## Golgi brefeldin A resistant guanine nucleotide exchange factor 1 (GBF1), Bos taurus

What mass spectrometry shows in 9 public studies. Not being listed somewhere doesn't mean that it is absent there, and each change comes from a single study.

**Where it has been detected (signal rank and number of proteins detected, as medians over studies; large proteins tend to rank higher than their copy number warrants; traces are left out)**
granulosa cells | rank 830 of 4100 (1 study)
kidney | rank 1800 of 5200 (1 study)
anterior pituitary | rank 1600 of 3800 (1 study)
MDBK cells | rank 1600 of 3100 (1 study)
MDBK cells (Bos taurus with Caprine alphaherpesvirus 1) | rank 1800 of 3100 (1 study)
submandibular gland | rank 1900 of 3100 (1 study)
myoblasts | rank 2400 of 4800 (1 study)
testis | rank 2800 of 4400 (1 study)
arcuate nucleus | rank 2900 of 4300 (1 study)

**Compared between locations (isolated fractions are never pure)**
insoluble fraction of lens cortex fiber cells from bovine lenses; outer cortex region 1 vs outer cortex region 2: 2.8x higher (n=4)